Title: PDIA4 (Protein disulfide-isomerase) in Sus scrofa

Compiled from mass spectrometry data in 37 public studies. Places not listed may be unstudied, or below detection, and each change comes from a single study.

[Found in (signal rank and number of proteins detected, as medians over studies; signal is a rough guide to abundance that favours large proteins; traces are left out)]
  pancreas | no. 32 of 6500 (2 studies, 22 to 41)
  endometrium | no. 35 of 5100 (1 study)
  bladder urothelium | no. 14 of 490 (1 study)
  anterior pituitary cells | no. 68 of 6400 (1 study)
  ileum | no. 62 of 3300 (1 study)
  IPEC-J2 cells | no. 51 of 2000 (1 study)
  duodenum | no. 73 of 3500 (1 study)
  IPEC-J2 cells (Sus scrofa with Salmonella enterica) | no. 58 of 2100 (1 study)
  jejunum (Sus scrofa domesticus with Porcine epidemic diarrhea virus) | no. 46 of 1300 (1 study)
  distal colon | no. 89 of 3200 (1 study)
  liver | no. 98 of 3700 (2 studies, 65 to 130)
  granulosa cells | no. 100 of 3700 (2 studies, 89 to 110)
  stomach pylorus | no. 91 of 3000 (1 study)
  stomach fundus | no. 82 of 2400 (1 study)
  jejunum | no. 68 of 1300 (1 study)
  jejunum | no. 110 of 3500 (1 study)
  cecum | no. 120 of 3500 (1 study)
  peripheral blood mononuclear cells | no. 120 of 2800 (1 study)
  pancreatic ductal organoids | no. 240 of 8300 (1 study)
  airway leukocytes | no. 140 of 2400 (1 study)
  lung lower lobe | no. 170 of 3200 (1 study)
  lung upper lobe | no. 170 of 2900 (1 study)
  left atrium | no. 230 of 5200 (1 study)
  proximal colon | no. 200 of 3500 (1 study)
  right atrium | no. 310 of 5200 (1 study)
  kidney | no. 280 of 3300 (1 study)
  right ventricle | no. 370 of 5000 (1 study)
  lung | no. 350 of 4200 (2 studies, 150 to 550)
  left ventricle | no. 390 of 5000 (1 study)
  lung | no. 450 of 4600 (1 study)
  fermented sausage (Sus scrofa with Lactococcus lactis) | no. 340 of 1900 (1 study)
  feces (microbial community with Sus scrofa domesticus) | no. 110 of 160 (1 study)
  articular cartilage | no. 200 of 520 (1 study)
  breast | no. 420 of 2200 (1 study)
  longissimus dorsi muscle | no. 680 of 5100 (1 study)
  artery | no. 480 of 2100 (1 study)
  glomerulus | no. 400 of 1400 (1 study)
  heart left ventricle | no. 700 of 2400 (2 studies, 660 to 730)
  heart | no. 540 of 1400 (1 study)
  skeletal muscle | no. 890 of 3000 (1 study)
  cerebral cortex | no. 1100 of 4600 (1 study)
  caudate nucleus | no. 1300 of 5100 (1 study)
  blood plasma | no. 610 of 1000 (1 study)
  skeletal muscle | no. 530 of 780 (1 study)
  heart | no. 1300 of 2400 (1 study)

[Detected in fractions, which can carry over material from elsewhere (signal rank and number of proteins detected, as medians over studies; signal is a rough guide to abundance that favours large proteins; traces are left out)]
  liver, microsomes | no. 18 of 1800 (1 study)
  liver, microsomes | no. 200 of 1600 (1 study)
  artery, decellularized extracellular matrix | no. 300 of 2400 (1 study)
  liver, cytosol | no. 300 of 1300 (1 study)
  gastric parietal cells, stimulation-associated vesicles | no. 430 of 2400 (1 study)
  gastric parietal cells, tubulovesicles | no. 550 of 2400 (1 study)

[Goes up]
  skeletal muscle (tibialis cranialis) of 3.5-month-old pigs; Duchenne muscular dystrophy model (DMD exon 52 deletion) vs wild type: 1.8x (n=3)